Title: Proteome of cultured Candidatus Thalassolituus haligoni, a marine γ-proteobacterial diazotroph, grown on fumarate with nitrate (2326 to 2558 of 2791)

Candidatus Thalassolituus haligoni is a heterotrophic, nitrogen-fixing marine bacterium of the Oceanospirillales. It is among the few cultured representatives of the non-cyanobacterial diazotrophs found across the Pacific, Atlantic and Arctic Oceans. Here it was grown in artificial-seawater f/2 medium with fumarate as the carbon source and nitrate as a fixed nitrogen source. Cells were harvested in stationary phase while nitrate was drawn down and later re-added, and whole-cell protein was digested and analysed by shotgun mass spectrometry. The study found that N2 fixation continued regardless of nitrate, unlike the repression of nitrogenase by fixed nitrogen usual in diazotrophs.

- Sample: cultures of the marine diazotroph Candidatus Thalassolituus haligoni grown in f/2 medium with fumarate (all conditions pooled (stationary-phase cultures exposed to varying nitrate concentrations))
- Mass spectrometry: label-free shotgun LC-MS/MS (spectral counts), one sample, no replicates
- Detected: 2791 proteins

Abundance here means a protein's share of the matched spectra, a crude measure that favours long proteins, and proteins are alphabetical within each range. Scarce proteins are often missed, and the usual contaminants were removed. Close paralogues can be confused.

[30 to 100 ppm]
Id	Name
peg1000	Rod shape-determining protein RodA
peg1007	sensory box/GGDEF domain protein
peg1013	hypothetical protein
peg1033	putative Glutathione-regulated potassium-efflux system protein KefB
peg1053	hypothetical protein
peg1056	DNA-binding heavy metal response regulator
peg1077	3-oxoacyl-[acyl-carrier protein] reductase (EC 1.1.1.100)
peg1080	Mobile element protein
peg1088	FIG00487045: hypothetical protein
peg1118	Urease accessory protein UreF
peg1124	Maltose O-acetyltransferase (EC 2.3.1.79)
peg1135	Phosphoglycolate phosphatase (EC 3.1.3.18)
peg1150	tRNA-dihydrouridine synthase C (EC 1.-.-.-)
peg1156	hypothetical protein
peg1201	Flagellar motor switch protein FliN
peg1215	Cobalt-zinc-cadmium resistance protein CzcD
peg1232	ADA regulatory protein / Methylated-DNA--protein-cysteine methyltransferase (EC 2.1.1.63)
peg1249	Flagellin protein FlaB
peg1264	putative sensor protein
peg1266	FOG: GGDEF domain
peg128	Protoporphyrinogen IX oxidase, novel form, HemJ (EC 1.3.-.-)
peg1286	Glutathione S-transferase (EC 2.5.1.18)
peg1293	Inner membrane protein YihY, formerly thought to be RNase BN
peg1307	hypothetical protein
peg1310	Enoyl-CoA hydratase (EC 4.2.1.17)
peg1342	Sigma factor RpoE regulatory protein RseC
peg1350	Holo-[acyl-carrier protein] synthase (EC 2.7.8.7)
peg1351	
peg1364	hypothetical protein
peg1380	Glycine cleavage system transcriptional antiactivator GcvR
peg1391	FIG005429: hypothetical protein
peg1436	hypothetical protein
peg1437	1-aminocyclopropane-1-carboxylate deaminase (EC 3.5.99.7)
peg1442	hypothetical protein
peg1445	FIG002188: hypothetical protein
peg1460	Bsu YqfO NIF3/CutA domain
peg1490	Zn-dependent hydrolases, including glyoxylases
peg1492	hypothetical protein
peg1494	Cell division protein BolA
peg1499	DnaJ-related protein
peg1505	Heavy-metal-associated domain (N-terminus) and membrane-bounded cytochrome biogenesis cycZ-like domain, possible membrane copper tolerance protein
peg1546	Cation efflux system protein
peg1560	Coenzyme PQQ synthesis protein F (EC 3.4.99.-)
peg1566	Biotin synthesis protein BioC
peg1567	hypothetical protein
peg158	Putative translation initiation inhibitor, yjgF family
peg16	3-hydroxydecanoyl-[ACP] dehydratase (EC 4.2.1.60)
peg160	Mannose-6-phosphate isomerase (EC 5.3.1.8)
peg1603	Endo-1,4-beta-xylanase A precursor (EC 3.2.1.8)
peg161	Beta-ketoadipate enol-lactone hydrolase (EC 3.1.1.24)
peg1613	SEC-C motif containing protein
peg163	Aspartate dehydrogenase homolog
peg1636	Flagellar hook-associated protein FlgL
peg164	Aldehyde dehydrogenase (EC 1.2.1.3)
peg1657	Polymyxin resistance protein ArnT, undecaprenyl phosphate-alpha-L-Ara4N transferase
peg1700	Thioredoxin
peg1711	FIG000988: Predicted permease
peg1727	Maltodextrin glucosidase (EC 3.2.1.20)
peg1731	FIG00953296: hypothetical protein
peg1739	hypothetical protein
peg1765	Capsular polysaccharide export system protein KpsS
peg1782	CRISPR-associated helicase Cas3, Yersinia-type
peg1797	hypothetical protein
peg1824	2-dehydropantoate 2-reductase (EC 1.1.1.169)
peg1834	Aromatic-ring-hydroxylating dioxygenase, beta subunit
peg1844	transcriptional regulator
peg1848	Fic family protein
peg1852	Aromatic ring-cleaving dioxygenase
peg1887	L-proline glycine betaine ABC transport system permease protein ProW (TC 3.A.1.12.1)
peg1898	NADH-FMN oxidoreductase
peg1915	Na+/H+ antiporter NhaB
peg1933	hydrolase, alpha/beta fold family
peg1934	hypothetical protein
peg1946	probable exported protein YPO3233
peg1988	phage integrase family protein
peg2008	
peg2084	Sodium/hydrogen exchanger family protein
peg2100	hypothetical protein
peg2155	Capsular polysaccharide ABC transporter, permease protein KpsM
peg2168	
peg2208	Phytanoyl-CoA dioxygenase
peg2209	Glutamine synthetase type I (EC 6.3.1.2)
peg2214	hypothetical protein
peg2235	CRISPR-associated helicase Cas3
peg2297	Isopropylmalate/homocitrate/citramalate synthases
peg2304	Nicotinate-nucleotide--dimethylbenzimidazole phosphoribosyltransferase (EC 2.4.2.21)
peg2331	3-oxoacyl-[acyl-carrier protein] reductase (EC 1.1.1.100)
peg2371	FIG074102: hypothetical protein
peg2396	Uncharacterized protein ybfE
peg2404	Lipid A export ATP-binding/permease protein MsbA
peg2405	FIG011155: Zinc carboxypeptidase-related protein
peg2411	Soluble lytic murein transglycosylase precursor (EC 3.2.1.-)
peg2448	Aminoglycoside phosphotransferase
peg2452	Phage protein
peg2461	hypothetical protein
peg2476	hypothetical protein
peg2482	hypothetical protein
peg2504	Tol biopolymer transport system, TolR protein
peg2532	Oligopeptide transport system permease protein
peg2537	FIG001454: Transglutaminase-like enzymes, putative cysteine proteases
peg2546	Electron transport complex protein RnfE
peg2578	Alkaline phosphatase (EC 3.1.3.1)
peg2580	Methane monooxygenase component C (EC 1.14.13.25)
peg2581	DNA alkylation repair enzyme
peg2590	Ribosome modulation factor
peg2607	Transcriptional activator MetR
peg2608	Sensor histidine kinase
peg2621	Chemotaxis response regulator protein-glutamate methylesterase CheB (EC 3.1.1.61)
peg2623	Chemotaxis response - phosphatase CheZ
peg2625	RNA polymerase sigma factor for flagellar operon
peg2635	Chromosomal replication initiator protein DnaA
peg2668	tRNA (5-methylaminomethyl-2-thiouridylate)-methyltransferase (EC 2.1.1.61) / FAD-dependent cmnm(5)s(2)U34 oxidoreductase
peg2709	hypothetical protein
peg2723	Phospho-N-acetylmuramoyl-pentapeptide-transferase (EC 2.7.8.13)
peg2731	Transporter
peg2751	Choline dehydrogenase (EC 1.1.99.1)
peg2759	GL13382 gene product from transcript GL13382-RA
peg2767	2-hydroxychromene-2-carboxylate isomerase/DsbA-like thioredoxin domain
peg2795	Glutamate synthase
peg2810	UPF0125 protein yfjF
peg2812	Sodium-dependent transporter family protein
peg2823	Histidine kinase
peg2909	hypothetical protein
peg2920	Proposed peptidoglycan lipid II flippase MurJ
peg2930	hypothetical protein
peg2961	Cytochrome c551 peroxidase (EC 1.11.1.5)
peg2995	V-type ATP synthase subunit I (EC 3.6.3.14)
peg3007	FIG002994: Putative transcriptional regulator
peg3024	Sugar/maltose fermentation stimulation protein homolog
peg3028	Two-component sensor CbrA: intrcellular carbon:nitrogen balance
peg3049	Thiamin biosynthesis lipoprotein ApbE
peg3062	hypothetical protein
peg3072	TsaD/Kae1/Qri7 protein, required for threonylcarbamoyladenosine t(6)A37 formation in tRNA
peg3098	5-carboxymethyl-2-oxo-hex-3- ene-1,7-dioate decarboxylase (EC 4.1.1.68) / 2-hydroxyhepta-2,4-diene-1,7-dioate isomerase (EC 5.3.3.-)
peg3136	FIG01057559: hypothetical protein
peg3155	Putative metal chaperone, involved in Zn homeostasis, GTPase of COG0523 family
peg3158	Arylesterase precursor (EC 3.1.1.2)
peg3164	HTH-type transcriptional regulator IlvY
peg3205	Oxidoreductase
peg321	ABC transporter, periplasmic spermidine putrescine-binding protein PotD (TC 3.A.1.11.1)
peg3233	Molybdenum transport ATP-binding protein ModC (TC 3.A.1.8.1)
peg3241	Nitrogenase cofactor carrier protein NafY
peg3260	Nitrogenase FeMo-cofactor synthesis molybdenum delivery protein NifQ
peg3261	Nitrogenase-associated protein NifO
peg3271	Electron transport complex protein RnfG
peg3280	Transcriptional regulator, AraC family
peg3282	hypothetical protein
peg3289	FolM Alternative dihydrofolate reductase 1
peg3290	Transcriptional regulator CsgD for 2nd curli operon
peg3292	Putative transport protein
peg3296	ATPase (PilT family)
peg3304	Dienelactone hydrolase family
peg3333	Nucleoside 2-deoxyribosyltransferase
peg3421	Ferrous iron transport protein A
peg3423	Nitrilotriacetate monooxygenase component B (EC 1.14.13.-)
peg3432	FIG002781: Alpha-L-glutamate ligase family protein
peg3443	Alanine racemase (EC 5.1.1.1)
peg3448	hypothetical protein
peg3453	Cysteine desulfurase (EC 2.8.1.7)
peg346	hypothetical protein
peg3466	Organic hydroperoxide resistance transcriptional regulator
peg3503	4-hydroxy-2-oxovalerate aldolase (EC 4.1.3.39)
peg3534	Protein involved in meta-pathway of phenol degradation
peg3549	Feruloyl-CoA synthetase
peg355	Uncharacterized protein ynbE
peg3551	Transcriptional regulator, LysR family
peg3554	Salicylate hydroxylase (EC 1.14.13.1)
peg3572	YoeB toxin protein
peg3576	Helix-turn-helix protein, CopG family
peg3578	Transcriptional factor MdcH
peg3588	1,2-dihydroxycyclohexa-3,5-diene-1-carboxylate dehydrogenase (EC 1.3.1.25)
peg3603	Aromatic hydrocarbon utilization transcriptional regulator CatR (LysR family)
peg3606	Phenylpropionate dioxygenase and related ring-hydroxylating dioxygenases, large terminal subunit
peg3625	ABC transporter, periplasmic spermidine putrescine-binding protein PotD (TC 3.A.1.11.1)
peg3631	Xanthine permease
peg3638	Methylenetetrahydrofolate dehydrogenase (NADP+) (EC 1.5.1.5) / Methenyltetrahydrofolate cyclohydrolase (EC 3.5.4.9)
peg3642	Glutamine amidotransferase protein GlxB (EC 2.4.2.-)
peg3651	Universal stress protein
peg3656	3-oxoacyl-[acyl-carrier protein] reductase (EC 1.1.1.100)
peg3692	Formamidopyrimidine-DNA glycosylase (EC 3.2.2.23)
peg3738	hypothetical protein
peg3744	Chemotaxis regulator - transmits chemoreceptor signals to flagelllar motor components CheY
peg3766	Ammonium transporter
peg3780	Integral membrane protein YggT, involved in response to extracytoplasmic stress (osmotic shock)
peg3797	Propionate catabolism operon transcriptional regulator of GntR family [predicted]
peg3823	ATP-dependent RNA helicase YejH
peg3825	LysR family transcriptional regulator PA0133
peg3828	Ferric iron ABC transporter, ATP-binding protein
peg3843	Redox-sensing transcriptional regulator QorR
peg3844	L-asparaginase (EC 3.5.1.1)
peg387	putative membrane protein
peg3871	Homoserine kinase (EC 2.7.1.39)
peg388	Oxidoreductase, FAD-binding
peg3880	Putative transport protein
peg3883	Transcriptional regulator, IclR family
peg3895	Exonuclease SbcD
peg3936	ABC-type amino acid transport, signal transduction systems, periplasmic component/domain
peg3937	Lipid IVA 3-deoxy-D-manno-octulosonic acid transferase (EC 2.4.99.12) [often with (EC 2.4.99.13) also]
peg3970	Lysophospholipase (EC 3.1.1.5)
peg3974	Transcriptional regulator, LysR family
peg425	TRAP-type transport system, small permease component, predicted N-acetylneuraminate transporter
peg438	Aldehyde dehydrogenase (EC 1.2.1.3)
peg439	FIG022869: Oxidoreductase, GMC family
peg440	FIG028932: hypothetical protein
peg441	
peg455	Benzoate transport, ATP binding protein
peg49	COG2026: Cytotoxic translational repressor of toxin-antitoxin stability system
peg526	FIG002188: hypothetical protein
peg537	Nodulation protein D (transcriptional regulator, LysR family)
peg560	ABC transporter, ATP-binding protein
peg562	Probable RND efflux membrane fusion protein
peg612	ABC transporter ATP-binding protein
peg615	Death on curing protein, Doc toxin
peg67	carbonic anhydrase, family 3
peg7	MOSC domain protein
peg701	Two-component hybrid sensor and regulator
peg702	Two-component response regulator
peg704	Lipid A biosynthesis lauroyl acyltransferase (EC 2.3.1.-)
peg705	hypothetical protein
peg737	Phosphocarrier protein, nitrogen regulation associated
peg744	hypothetical protein
peg748	Uncharacterized ABC transporter, permease component YrbE
peg76	Transcriptional regulator, LysR family
peg800	
peg802	5-nucleotidase SurE (EC 3.1.3.5)
peg817	2-dehydropantoate 2-reductase (EC 1.1.1.169)
peg843	Cytochrome d ubiquinol oxidase subunit I (EC 1.10.3.-)
peg861	hypothetical protein
peg909	Uncharacterized lipoprotein aq_1262 precursor
peg939	Sensory box histidine kinase/response regulator
peg965	Bll5685 protein
peg995	hypothetical protein
peg998	Rare lipoprotein A precursor